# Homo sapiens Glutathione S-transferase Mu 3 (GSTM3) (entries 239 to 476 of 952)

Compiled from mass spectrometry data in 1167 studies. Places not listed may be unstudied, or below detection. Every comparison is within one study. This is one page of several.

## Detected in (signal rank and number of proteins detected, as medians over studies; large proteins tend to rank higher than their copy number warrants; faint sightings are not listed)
* exocrine pancreas parenchyma	no. 620 of 2500 (1 study)
* HFFF-TERT fibroblasts (Homo sapiens with Human betaherpesvirus 5)	no. 1000 of 7000 (2 studies, 760 to 1300)
* BT-549 cells	no. 960 of 5900 (4 studies, 730 to 1400)
* 293T cells (Homo sapiens with Severe acute respiratory syndrome coronavirus 2)	no. 1100 of 7600 (1 study)
* breast lobules	no. 380 of 900 (1 study)
* PC-3 cells	no. 1000 of 6400 (9 studies, middle half 740 to 1100)
* naive T cells	no. 940 of 5400 (1 study)
* colon	no. 850 of 4300 (8 studies, middle half 680 to 1100)
* SH-SY5Y cells	no. 1100 of 7000 (15 studies, middle half 710 to 1300)
* hematopoietic stem cells	no. 760 of 3500 (1 study)
* KGN cells	no. 830 of 4100 (3 studies, 640 to 1500)
* RD cells (Homo sapiens with Enterovirus A71)	no. 670 of 2600 (1 study)
* hippocampal graft (Homo sapiens with Mus musculus)	no. 1100 of 7600 (1 study)
* kidney tubular epithelial cells	no. 1300 of 9200 (1 study)
* skeletal muscle fibers	no. 650 of 2400 (5 studies, 320 to 1600)
* lentoid bodies	no. 1200 of 8700 (1 study)
* BT-474 cells	no. 1200 of 8000 (2 studies, 440 to 1900)
* BE(2)-C cells	no. 990 of 5400 (2 studies, 480 to 1500)
* pluripotent stem cell-derived neurons	no. 860 of 4100 (1 study)
* HFF-1 cells (Homo sapiens with Monkeypox virus)	no. 740 of 3000 (1 study)
* hepatic stellate cells	no. 1100 of 6400 (1 study)
* urine	no. 600 of 2000 (7 studies, 300 to 1300)
* THP-1 macrophages	no. 940 of 4800 (8 studies, middle half 790 to 1200)
* HK-2 cells (Homo sapiens with Severe acute respiratory syndrome coronavirus 2)	no. 890 of 4300 (1 study)
* ES-2 cells	no. 940 of 4800 (1 study)
* epidermal keratinocytes	no. 680 of 2500 (2 studies, 630 to 730)
* neuroepithelial stem cells	no. 780 of 3200 (1 study)
* MDA-MB-231 cells	no. 920 of 4500 (29 studies, middle half 610 to 1200)
* Jurkat cells	no. 1100 of 6400 (14 studies, middle half 800 to 1900)
* thyroid gland	no. 880 of 4100 (2 studies, 680 to 1100)
* SKM-1 cells	no. 1100 of 6000 (1 study)
* U251 cells	no. 1000 of 5400 (3 studies, 670 to 1800)
* A1847 cells	no. 930 of 4400 (1 study)
* 3D bone model	no. 820 of 3300 (1 study)
* UM-UC-3 cells	no. 910 of 4100 (2 studies, 550 to 1300)
* ReN-derived astrocytes	no. 680 of 2300 (1 study)
* HFFF2 cells	no. 1200 of 6700 (1 study)
* iPSC-derived microglia	no. 1200 of 6700 (2 studies, 1100 to 1200)
* MO3.13 cells	no. 810 of 3200 (1 study)
* cervical squamous cell carcinoma cells	no. 1100 of 6300 (1 study)
* SiHa cells (Homo sapiens with Human papillomavirus type 16)	no. 900 of 3900 (1 study)
* medulloblastoma	no. 1300 of 7700 (2 studies, 1200 to 1300)
* tumor pericytes	no. 1100 of 5600 (1 study)
* umbilical vein endothelial cells	no. 1100 of 5400 (5 studies, 480 to 2500)
* HepG2 cells	no. 1200 of 6200 (19 studies, middle half 980 to 1300)
* peripheral nerve	no. 310 of 450 (1 study)
* iPSC-derived cortical neurons	no. 1100 of 5500 (2 studies, 950 to 1200)
* Calu-3 cells	no. 1300 of 7400 (2 studies, 1000 to 1500)
* fibroblastic foci	no. 770 of 2700 (1 study)
* cardiac fibroblasts	no. 840 of 3200 (2 studies, 580 to 1100)
* menstrual blood-derived mesenchymal stem cells	no. 530 of 1300 (1 study)
* medulloblastoma tumor	no. 1400 of 8300 (1 study)
* HEK293T cells	no. 1100 of 5400 (42 studies, middle half 880 to 1700)
* DKFZ-BT40 cells	no. 1100 of 5600 (1 study)
* glioblastoma stem cells	no. 810 of 2900 (2 studies, 390 to 1200)
* hTERT RPE-1 cells	no. 1300 of 7100 (3 studies, 1100 to 1500)
* sural nerve	no. 460 of 920 (1 study)
* 293T cells	no. 1100 of 5400 (2 studies)
* liver spheroids	no. 1200 of 5900 (1 study)
* midbrain organoids	no. 1000 of 4400 (2 studies, 940 to 1100)
* trophectoderm stem cells	no. 840 of 3000 (1 study)
* bone marrow stromal cells	no. 820 of 2800 (2 studies, 690 to 940)
* neural progenitor cells	no. 1200 of 5700 (5 studies, 220 to 3300)
* NB1 cells	no. 1400 of 8300 (2 studies, 1200 to 1600)
* skeletal muscle myotubes	no. 900 of 3400 (2 studies, 790 to 1000)
* HFF-1 cells	no. 1100 of 4700 (4 studies, 400 to 1900)
* HEK293 Flp-In cells	no. 1400 of 8400 (1 study)
* iPSC-derived myoblasts	no. 1200 of 5700 (1 study)
* 786-O cells	no. 630 of 1600 (1 study)
* pericytes (Homo sapiens with Human immunodeficiency virus 1 with Severe acute respiratory syndrome coronavirus 2)	no. 1300 of 6500 (1 study)
* SK-HEP-1 cells	no. 950 of 3600 (1 study)
* imBMEP-A cells	no. 930 of 3500 (1 study)
* HLE-B3 cells	no. 1100 of 4600 (1 study)
* skull	no. 1000 of 4200 (2 studies, 890 to 1200)
* meibomian gland carcinoma cells	no. 970 of 3800 (1 study)
* gastric cancer cell lines	no. 1400 of 7500 (1 study)
* carotid atherosclerotic plaque	no. 880 of 3000 (2 studies, 580 to 1200)
* iPSC-derived neuronal cells	no. 1400 of 7600 (1 study)
* lung	no. 880 of 3100 (9 studies, middle half 660 to 1300)
* glomerulus	no. 680 of 1800 (5 studies, 390 to 750)
* gingival fibroblasts (Homo sapiens with Human alphaherpesvirus 1)	no. 1200 of 5200 (1 study)
* hepatocyte-like cells	no. 920 of 3300 (1 study)
* BxPC-3 cells	no. 930 of 3300 (3 studies, 930 to 1000)
* T-ALL cells	no. 1400 of 7500 (1 study)
* HFFF-TERT fibroblasts	no. 1300 of 6900 (2 studies, 970 to 1700)
* Mono-Mac-6 cells	no. 1300 of 6000 (1 study)
* AC16 cells	no. 1300 of 6500 (2 studies, 1200 to 1400)
* placenta barrier model	no. 1400 of 7000 (1 study)
* cortical neurons	no. 760 of 2200 (1 study)
* pericytes (Homo sapiens with Severe acute respiratory syndrome coronavirus 2)	no. 1300 of 6500 (1 study)
* prefrontal cortex	no. 670 of 1600 (3 studies, 350 to 1400)
* colon mucosa	no. 1000 of 3700 (4 studies, 720 to 1400)
* iPSC-derived dopaminergic neurons	no. 1500 of 8800 (1 study)
* olfactory mucosa	no. 960 of 3300 (1 study)
* IMR-32 cells	no. 940 of 3200 (1 study)
* iPSC-derived neural cells	no. 1500 of 8300 (1 study)
* bone marrow mesenchymal stem cells	no. 1100 of 4000 (3 studies, 320 to 2100)
* HUVEC	no. 1300 of 6300 (6 studies, 670 to 3800)
* maternal-fetal contact region	no. 580 of 1200 (1 study)
* U2OS cells	no. 1400 of 6600 (13 studies, middle half 1000 to 2600)
* HFFF-TERT fibroblasts (Homo sapiens with Vaccinia virus)	no. 1400 of 6900 (2 studies, 1100 to 1700)
* MIA PaCa-2 cells	no. 1200 of 5200 (9 studies, middle half 1100 to 1500)
* intracellular in epithelial cells (Pseudomonas aeruginosa with Homo sapiens)	no. 1100 of 4200 (1 study)
* THP-1 cells	no. 1200 of 4600 (18 studies, middle half 760 to 1400)
* BJ fibroblasts	no. 860 of 2500 (1 study)
* ascending colon	no. 820 of 2300 (1 study)
* Caco-2 cells (Homo sapiens with Severe acute respiratory syndrome coronavirus 2)	no. 1300 of 5200 (3 studies, 730 to 2300)
* diffuse intrinsic pontine glioma cells	no. 1100 of 3800 (1 study)
* HEK293 cells	no. 1300 of 6000 (46 studies, middle half 1100 to 2000)
* MKN cells	no. 820 of 2200 (1 study)
* WPMY-1 cells	no. 970 of 3100 (1 study)
* CuFi-5 cells	no. 1100 of 3700 (1 study)
* intervertebral disc	no. 660 of 1400 (1 study)
* platelets	no. 1000 of 3500 (5 studies, 800 to 1900)
* NIH:OVCAR-3 cells	no. 1200 of 4900 (1 study)
* IMR-90 cells	no. 1500 of 7500 (1 study)
* NCI-H1975 cells	no. 1600 of 7900 (1 study)
* CD4+CCR6+ T cells	no. 1300 of 5000 (1 study)
* cerebrospinal fluid	no. 570 of 1000 (2 studies, 530 to 600)
* ileum	no. 1100 of 3500 (1 study)
* neuroblastoma cells	no. 930 of 2700 (2 studies, 780 to 1100)
* C3A cells	no. 1100 of 3400 (1 study)
* endothelial cells	no. 1200 of 4300 (1 study)
* Huh7 xenograft tumor (Homo sapiens with Mus musculus)	no. 1200 of 4400 (1 study)
* MM6 cells	no. 1400 of 5900 (1 study)
* fibroblasts	no. 1500 of 6800 (5 studies, 880 to 3500)
* blood	no. 820 of 2100 (2 studies, 320 to 1300)
* iPSC-derived cardiomyocytes	no. 1400 of 6000 (7 studies, 440 to 6700)
* transplanted colon organoids	no. 1200 of 4700 (1 study)
* dermal lymphatic endothelial cells	no. 1200 of 4600 (1 study)
* astrocytes	no. 1200 of 4000 (3 studies, 890 to 1500)
* glioblastoma tumor	no. 1000 of 3100 (1 study)
* bronchoalveolar lavage fluid	no. 680 of 1400 (2 studies, 400 to 970)
* liver metastasis	no. 1600 of 7000 (1 study)
* UT-7 cells	no. 1400 of 5900 (1 study)
* H226 cells	no. 1100 of 3100 (1 study)
* differentiated SH-SY5Y cells	no. 690 of 1300 (1 study)
* blood outgrowth endothelial cells	no. 1700 of 8300 (1 study)
* mobilized peripheral blood CD34+ cells	no. 1700 of 8300 (1 study)
* Expi293F cells	no. 1100 of 3400 (1 study)
* bone marrow mesenchymal stromal cells	no. 1300 of 4800 (2 studies, 980 to 1700)
* head and neck squamous cell carcinoma tumor	no. 1800 of 9200 (1 study)
* LGG275 astrocytoma cells	no. 1400 of 5300 (1 study)
* astrocytes (Homo sapiens with Severe acute respiratory syndrome coronavirus 2)	no. 1400 of 5600 (1 study)
* Huh7 cells (Homo sapiens with Zika virus)	no. 820 of 1800 (1 study)
* HCC38 cells	no. 600 of 960 (1 study)
* HT-1080 cells	no. 1400 of 5000 (5 studies, 680 to 3300)
* pancreatic stellate cells	no. 620 of 1000 (1 study)
* SiHa cells	no. 730 of 1400 (1 study)
* Hep3B2.1-7 cells	no. 1600 of 6600 (1 study)
* cultured cancer cells	no. 1800 of 8300 (1 study)
* bone marrow mesenchymal progenitor cells	no. 1100 of 3500 (1 study)
* THP-1 cells (Homo sapiens with Semliki Forest virus)	no. 1400 of 4900 (1 study)
* coronary artery endothelial cells	no. 1300 of 4700 (3 studies, 770 to 2100)
* brain endothelial cells	no. 1800 of 8500 (1 study)
* prostate cancer organoids	no. 1700 of 7100 (1 study)
* SQ20B cells	no. 1100 of 3200 (1 study)
* pancreatic tumor stroma	no. 870 of 1900 (1 study)
* temporal artery	no. 1300 of 4200 (1 study)
* ACHN cells	no. 1200 of 3400 (1 study)
* NUGC cells	no. 940 of 2200 (1 study)
* pancreatic ductal adenocarcinoma cells	no. 750 of 1400 (1 study)
* PEER cells	no. 1200 of 3400 (1 study)
* 1BR3-hTERT cells	no. 1700 of 7400 (1 study)
* aortic endothelial cells	no. 1600 of 6100 (2 studies, 1400 to 1700)
* limbal epithelial stem cells	no. 1300 of 4100 (1 study)
* SUIT-2 cells	no. 960 of 2300 (2 studies, 830 to 1100)
* OE33 cells	no. 1400 of 4600 (2 studies, 1200 to 1500)
* epidermis	no. 960 of 2300 (3 studies, 240 to 1300)
* PC-3 and PC-3M cells	no. 1000 of 2600 (1 study)
* stem cell-derived islets	no. 1400 of 4700 (1 study)
* follicular fluid	no. 630 of 980 (1 study)
* foreskin fibroblasts	no. 1100 of 3000 (3 studies, 660 to 1300)
* colon goblet cells	no. 1700 of 6800 (1 study)
* RD cells	no. 1800 of 7700 (2 studies, 1200 to 2400)
* terminal ileum	no. 800 of 1500 (1 study)
* SET-2 cells	no. 1600 of 5900 (1 study)
* gastric tumor stroma	no. 800 of 1500 (1 study)
* red blood cells	no. 630 of 930 (1 study)
* cancer cell lines	no. 1700 of 6600 (1 study)
* carotid artery	no. 960 of 2200 (1 study)
* OMM2.5 cells	no. 1200 of 3400 (1 study)
* hepatic progenitor cells	no. 1200 of 3400 (1 study)
* WI-38 cells	no. 1000 of 2500 (1 study)
* urothelial tumor cells	no. 1300 of 3700 (1 study)
* SCaBER cells	no. 1500 of 5400 (1 study)
* DU145 cells	no. 1600 of 6200 (2 studies, 1500 to 1800)
* liver	no. 1500 of 4800 (17 studies, middle half 1200 to 2200)
* intrahepatic cholangiocarcinoma cell lines	no. 1100 of 2700 (1 study)
* valve interstitial cells	no. 1800 of 7600 (1 study)
* UPMM2 cells	no. 1200 of 3000 (1 study)
* iPSC-derived midbrain progenitor cells	no. 1700 of 6700 (1 study)
* blood platelets	no. 1100 of 2600 (4 studies, 530 to 1300)
* MDA-MB-436 cells	no. 860 of 1600 (1 study)
* NBL-S cells	no. 1300 of 3900 (1 study)
* cardiac microtissue	no. 1200 of 3300 (1 study)
* Huh7 cells (Homo sapiens with Poliovirus)	no. 900 of 1800 (1 study)
* LN-229 cells	no. 1100 of 2900 (1 study)
* QH cells	no. 1300 of 3500 (1 study)
* pancreatic neuroendocrine neoplasm	no. 1800 of 7000 (1 study)
* TT cells	no. 1900 of 8100 (1 study)
* HEK293T cells (Homo sapiens with Severe acute respiratory syndrome coronavirus 2)	no. 1600 of 5200 (1 study)
* HFF-1 cells (Homo sapiens with Human betaherpesvirus 5)	no. 1500 of 5100 (1 study)
* neural stem cell spheroids	no. 1100 of 2600 (1 study)
* T24 cells	no. 1900 of 7700 (2 studies, 1100 to 2700)
* Flp-In 293 cells	no. 1900 of 7700 (1 study)
* RPE1 cells	no. 1500 of 4600 (3 studies, 800 to 2700)
* KYSE-270 cells	no. 2000 of 8300 (1 study)
* PNT1A cells	no. 1600 of 5300 (1 study)
* stratum corneum	no. 1300 of 3500 (1 study)
* iPSC-derived podocytes	no. 1300 of 3400 (1 study)
* myoblasts (Homo sapiens with Zika virus)	no. 1300 of 3300 (1 study)
* intestine	no. 1000 of 2200 (1 study)
* H4 cells	no. 1600 of 5100 (1 study)
* JSQ-3 cells	no. 1300 of 3300 (1 study)
* urothelial tumoroids	no. 1400 of 3800 (1 study)
* A431 cells	no. 1600 of 5200 (2 studies, 1100 to 2200)
* MOLT-4 cells	no. 1700 of 5600 (2 studies, 950 to 2400)
* iPSC-derived astrocytes	no. 1900 of 6800 (4 studies, 1100 to 4500)
* frontal lobe	no. 1200 of 3000 (1 study)
* UPMM3 cells	no. 1300 of 3200 (1 study)
* pleura	no. 1700 of 5500 (1 study)
* lung microvascular endothelial cells	no. 1600 of 4600 (1 study)
* astrocytes (Homo sapiens with Human immunodeficiency virus 1 with Severe acute respiratory syndrome coronavirus 2)	no. 1700 of 5600 (1 study)
* myotubes	no. 1200 of 2500 (3 studies, 640 to 1400)
* memory T cells	no. 1700 of 5500 (1 study)
* Huh7 cells (Homo sapiens with Dengue virus)	no. 980 of 1800 (1 study)
* HFE cells	no. 940 of 1700 (1 study)
* iPSC-derived endothelial cells	no. 1900 of 6700 (1 study)
* embryo	no. 800 of 1200 (1 study)
* LUHMES cells	no. 1600 of 4700 (2 studies, 1500 to 1700)
* skin fibroblasts	no. 1500 of 4300 (8 studies, middle half 640 to 2300)
* SNU-423 cells	no. 1900 of 6600 (1 study)
* induced neurons	no. 1600 of 4600 (4 studies, 1100 to 2100)
* Huh-7 Lunet cells	no. 1200 of 2700 (1 study)
* esophagus	no. 1400 of 3400 (5 studies, 500 to 1900)
* T-REx-293 cells	no. 2000 of 7100 (2 studies, 1500 to 2400)
* liver endothelial cells	no. 2200 of 8400 (1 study)